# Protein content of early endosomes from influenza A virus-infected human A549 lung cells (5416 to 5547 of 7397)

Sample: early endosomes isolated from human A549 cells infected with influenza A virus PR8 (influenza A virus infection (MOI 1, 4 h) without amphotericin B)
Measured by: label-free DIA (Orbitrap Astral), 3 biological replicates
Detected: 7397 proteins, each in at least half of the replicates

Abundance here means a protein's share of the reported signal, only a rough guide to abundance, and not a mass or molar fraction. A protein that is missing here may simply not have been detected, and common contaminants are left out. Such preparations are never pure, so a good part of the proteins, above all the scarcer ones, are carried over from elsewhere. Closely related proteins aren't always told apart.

SSU72 (RNA polymerase II subunit A C-terminal domain phosphatase SSU72): 8.9 ppm, known location: nucleus and cytoplasm; POLRMT (DNA-directed RNA polymerase, mitochondrial): 8.9 ppm, known location: mitochondrion; DPYSL5 (Dihydropyrimidinase-related protein 5): 8.9 ppm, known location: cytoplasm; EXOSC4 (Exosome complex component RRP41): 8.9 ppm, known location: cytoplasm and nucleus; CDK16 (Cyclin-dependent kinase 16): 8.9 ppm, known location: cytoplasm and cytoplasmic vesicle; NAV3 (Neuron navigator 3): 8.9 ppm, known location: nucleus; TRIM27 (Zinc finger protein RFP): 8.9 ppm, known location: nucleus and cytoplasm; EIF2AK4 (eIF-2-alpha kinase GCN2): 8.9 ppm, known location: cytoplasm; OSBPL7 (Oxysterol-binding protein-related protein 7): 8.9 ppm, known location: cytoplasm and cytosol; POLR2G (DNA-directed RNA polymerase II subunit RPB7): 8.9 ppm, known location: nucleus; CRK (Adapter molecule crk): 8.9 ppm, known location: cytoplasm and cell membrane; CHAMP1 (Chromosome alignment-maintaining phosphoprotein 1): 8.9 ppm, known location: nucleus and chromosome; PTDSS1 (Phosphatidylserine synthase 1): 8.9 ppm, known location: endoplasmic reticulum; MRI1 (Methylthioribose-1-phosphate isomerase): 8.9 ppm, known location: nucleus and cytoplasm; NT5DC3 (5'-nucleotidase domain-containing protein 3): 8.9 ppm.
DMWD (Dystrophia myotonica WD repeat-containing protein): 8.9 ppm, known location: cytoplasm and nucleus; HECW1 (E3 ubiquitin-protein ligase HECW1): 8.9 ppm, known location: cytoplasm; PEA15 (Astrocytic phosphoprotein PEA-15): 8.8 ppm, known location: cytoplasm; GLTP (Glycolipid transfer protein): 8.8 ppm, known location: cytoplasm; NDRG4 (Protein NDRG4): 8.8 ppm, known location: cytoplasm and cytosol; RBBP5 (Retinoblastoma-binding protein 5): 8.8 ppm, known location: nucleus; KLRG2 (Killer cell lectin-like receptor subfamily G member 2): 8.8 ppm, known location: membrane; MOCS3 (Adenylyltransferase and sulfurtransferase MOCS3): 8.8 ppm, known location: cytoplasm and cytosol; MEST (Mesoderm-specific transcript homolog protein): 8.8 ppm, known location: endoplasmic reticulum; POP7 (Ribonuclease P protein subunit p20): 8.8 ppm, known location: nucleus and nucleolus; CHD8 (Chromodomain-helicase-DNA-binding protein 8): 8.8 ppm, known location: nucleus; DGKD (Diacylglycerol kinase delta): 8.8 ppm, known location: membrane and clathrin-coated pit; PTPRB (Receptor-type tyrosine-protein phosphatase beta): 8.8 ppm, known location: membrane; CDC34 (Ubiquitin-conjugating enzyme E2 R1): 8.8 ppm, known location: cytoplasm and nucleus; TBC1D31 (TBC1 domain family member 31): 8.8 ppm, known location: cytoplasm and cytoskeleton.
OXR1 (Oxidation resistance protein 1): 8.8 ppm, known location: mitochondrion; PIK3C2B (Phosphatidylinositol 4-phosphate 3-kinase C2 domain-containing subunit beta): 8.8 ppm, known location: microsome and cell membrane; ORC2 (Origin recognition complex subunit 2): 8.8 ppm, known location: nucleus; NFKB1 (Nuclear factor NF-kappa-B p105 subunit): 8.8 ppm, known location: cytoplasm and nucleus; MED16 (Mediator of RNA polymerase II transcription subunit 16): 8.8 ppm, known location: nucleus; NPTXR (Neuronal pentraxin receptor): 8.7 ppm, known location: membrane; KMT2A (Histone-lysine N-methyltransferase 2A): 8.7 ppm, known location: nucleus; DIDO1 (Death-inducer obliterator 1): 8.7 ppm, known location: cytoplasm and nucleus; AP5S1 (AP-5 complex subunit sigma-1): 8.7 ppm, known location: cytoplasm and cytosol; RB1 (Retinoblastoma-associated protein): 8.7 ppm, known location: nucleus and cytoplasm; ACP6 (Lysophosphatidic acid phosphatase type 6): 8.7 ppm, known location: mitochondrion; PIP5K1C (Phosphatidylinositol 4-phosphate 5-kinase type-1 gamma): 8.7 ppm, known location: cell membrane and endomembrane system; CDK7 (Cyclin-dependent kinase 7): 8.7 ppm, known location: nucleus and cytoplasm; KCNH1 (Voltage-gated delayed rectifier potassium channel KCNH1): 8.7 ppm, known location: cell membrane and nucleus; XPO6 (Exportin-6): 8.7 ppm, known location: nucleus and cytoplasm.
NUDT19 (Acyl-coenzyme A diphosphatase NUDT19): 8.7 ppm, known location: peroxisome; TRAF7 (E3 ubiquitin-protein ligase TRAF7): 8.7 ppm, known location: cytoplasmic vesicle and cytoplasm; DHODH (Dihydroorotate dehydrogenase (quinone), mitochondrial): 8.7 ppm, known location: mitochondrion; ABTB2 (Ankyrin repeat and BTB/POZ domain-containing protein 2): 8.7 ppm; ASMTL (Probable bifunctional dTTP/UTP pyrophosphatase/methyltransferase protein): 8.7 ppm; POMT1 (Protein O-mannosyl-transferase 1): 8.7 ppm, known location: endoplasmic reticulum; TESC (Calcineurin B homologous protein 3): 8.7 ppm, known location: nucleus and cytoplasm; C9orf78 (Splicing factor C9orf78): 8.7 ppm, known location: nucleus and chromosome; UBA3 (NEDD8-activating enzyme E1 catalytic subunit): 8.7 ppm; CHST6 (Carbohydrate sulfotransferase 6): 8.7 ppm, known location: Golgi; PYCR2 (Pyrroline-5-carboxylate reductase 2): 8.7 ppm, known location: cytoplasm and mitochondrion; KLHL5 (Kelch-like protein 5): 8.7 ppm, known location: cytoplasm and cytoskeleton; ENGASE (Cytosolic endo-beta-N-acetylglucosaminidase): 8.7 ppm, known location: cytoplasm and cytosol; ERAL1 (GTPase Era, mitochondrial): 8.6 ppm, known location: mitochondrion; SEMA4G (Semaphorin-4G): 8.6 ppm, known location: cell membrane.
B4DLV5 (cDNA FLJ57161, highly similar to Guanine nucleotide-binding protein subunit beta 4): 8.6 ppm; THOC5 (THO complex subunit 5): 8.6 ppm, known location: nucleus and cytoplasm; MUC5AC (Mucin 5AC, oligomeric mucus/gel-forming): 8.6 ppm; RALGAPA1 (Ral GTPase-activating protein subunit alpha-1): 8.6 ppm, known location: cytoplasm and nucleus; ARMT1 (Damage-control phosphatase ARMT1): 8.6 ppm; CEP20 (Centrosomal protein 20): 8.6 ppm, known location: cytoplasm and cytoskeleton; ST6GAL1 (Beta-galactoside alpha-2,6-sialyltransferase 1): 8.6 ppm, known location: Golgi and secreted; PPP4R3A (Serine/threonine-protein phosphatase 4 regulatory subunit 3A): 8.6 ppm, known location: cytoplasm and cytoskeleton; HDAC11 (Histone deacetylase 11): 8.6 ppm, known location: nucleus; GBP1 (Guanylate-binding protein 1): 8.6 ppm, known location: cytoplasmic vesicle membrane and Golgi; PLPP1 (Phospholipid phosphatase 1): 8.6 ppm, known location: cell membrane and apical cell membrane; IDS (Iduronate 2-sulfatase): 8.6 ppm, known location: lysosome; CEBPB (CCAAT/enhancer-binding protein beta): 8.6 ppm, known location: nucleus and cytoplasm; KLK10 (Kallikrein-10): 8.6 ppm, known location: secreted; CDCA3 (Cell division cycle-associated protein 3): 8.6 ppm, known location: cytoplasm and cytosol.
GATD1 (Glutamine amidotransferase-like class 1 domain-containing protein 1): 8.6 ppm, known location: secreted and early endosome; HOMER2 (Homer protein homolog 2): 8.6 ppm, known location: cytoplasm and cell membrane; RCOR1 (REST corepressor 1): 8.6 ppm, known location: nucleus; NEPRO (Nucleolus and neural progenitor protein): 8.6 ppm, known location: nucleus and nucleolus; ANXA10 (Annexin A10): 8.6 ppm; GPN3 (GPN-loop GTPase 3): 8.5 ppm; L3HYPDH (Trans-3-hydroxy-L-proline dehydratase): 8.5 ppm; PPEF1 (Serine/threonine-protein phosphatase with EF-hands 1): 8.5 ppm; SPRYD3 (SPRY domain-containing protein 3): 8.5 ppm; LARGE2 (Xylosyl- and glucuronyltransferase LARGE2): 8.5 ppm, known location: Golgi; STAT6 (Signal transducer and activator of transcription 6): 8.5 ppm, known location: cytoplasm and nucleus; ELOA (Elongin-A): 8.5 ppm, known location: nucleus; RANBP10 (Ran-binding protein 10): 8.5 ppm, known location: cytoplasm and cytosol; OPLAH (5-oxoprolinase): 8.5 ppm, known location: cytoplasm and cytosol; CCDC91 (Coiled-coil domain-containing protein 91): 8.5 ppm, known location: membrane and Golgi.
PUM2 (Pumilio homolog 2): 8.5 ppm, known location: cytoplasm and cytoplasmic granule; HPS4 (BLOC-3 complex member HPS4): 8.5 ppm; CEP41 (Centrosomal protein of 41 kDa): 8.5 ppm, known location: cytoplasm and cytoskeleton; CTXN1 (Cortexin-1): 8.5 ppm, known location: membrane; MRPL27 (Large ribosomal subunit protein bL27m): 8.5 ppm, known location: mitochondrion; TMEM156 (Transmembrane protein 156): 8.5 ppm, known location: membrane; OXA1L (Mitochondrial inner membrane protein OXA1L): 8.5 ppm, known location: mitochondrion; RNF19A (E3 ubiquitin-protein ligase RNF19A): 8.5 ppm, known location: membrane and cytoplasm; JMJD6 (Bifunctional arginine demethylase and lysyl-hydroxylase JMJD6): 8.4 ppm, known location: nucleus and nucleoplasm; RCN3 (Reticulocalbin-3): 8.4 ppm, known location: endoplasmic reticulum; ZFYVE27 (Protrudin): 8.4 ppm, known location: recycling endosome membrane and endoplasmic reticulum; WWC1 (Protein KIBRA): 8.4 ppm, known location: cytoplasm and perinuclear region; B7Z506 (Integrin beta): 8.4 ppm; ZGPAT (Zinc finger CCCH-type with G patch domain-containing protein): 8.4 ppm, known location: nucleus; DENND3 (DENN domain-containing protein 3): 8.4 ppm, known location: cytoplasm.
GJB3 (Gap junction beta-3 protein): 8.4 ppm, known location: cell membrane and cell junction; CBR3 (Carbonyl reductase [NADPH] 3): 8.4 ppm, known location: cytoplasm; SOAT1 (Sterol O-acyltransferase 1): 8.4 ppm, known location: endoplasmic reticulum; DDHD1 (Phospholipase DDHD1): 8.4 ppm, known location: cytoplasm; DUSP22 (Dual specificity protein phosphatase 22): 8.4 ppm, known location: cytoplasm; VPS54 (Vacuolar protein sorting-associated protein 54): 8.4 ppm, known location: Golgi and membrane; SLU7 (Pre-mRNA-splicing factor SLU7): 8.4 ppm, known location: nucleus and cytoplasm; STRBP (Spermatid perinuclear RNA-binding protein): 8.4 ppm, known location: cytoplasm; GPX4 (Phospholipid hydroperoxide glutathione peroxidase GPX4): 8.4 ppm, known location: mitochondrion and cytoplasm; SMPD2 (Sphingomyelin phosphodiesterase 2): 8.4 ppm, known location: cell membrane; KGD4 (Alpha-ketoglutarate dehydrogenase component 4): 8.4 ppm, known location: mitochondrion; NFXL1 (NF-X1-type zinc finger protein NFXL1): 8.4 ppm, known location: membrane; APOOL (MICOS complex subunit MIC27): 8.4 ppm, known location: mitochondrion; TSC22D4 (TSC22 domain family protein 4): 8.4 ppm, known location: nucleus and cytoplasm; EEIG1 (Early estrogen-induced gene 1 protein): 8.4 ppm, known location: nucleus and cytoplasm.
NCDN (Neurochondrin): 8.4 ppm, known location: cytoplasm and cytosol; GTPBP10 (GTP-binding protein 10): 8.4 ppm, known location: nucleus and nucleolus; DVL3 (Segment polarity protein dishevelled homolog DVL-3): 8.4 ppm, known location: cytoplasm; THTPA (Thiamine-triphosphatase): 8.3 ppm, known location: cytoplasm; PRUNE1 (Exopolyphosphatase PRUNE1): 8.3 ppm, known location: cytoplasm and nucleus; OGDH (2-oxoglutarate dehydrogenase complex component E1): 8.3 ppm, known location: mitochondrion and nucleus; UBP1 (Upstream-binding protein 1): 8.3 ppm, known location: nucleus; IGFBP6 (Insulin-like growth factor-binding protein 6): 8.3 ppm, known location: secreted; XPO4 (Exportin-4): 8.3 ppm, known location: cytoplasm and nucleus; TRMT5 (tRNA (guanine(37)-N(1))-methyltransferase): 8.3 ppm, known location: mitochondrion and nucleus; MRPL37 (Large ribosomal subunit protein mL37): 8.3 ppm, known location: mitochondrion; POLD2 (DNA polymerase delta subunit 2): 8.3 ppm, known location: nucleus.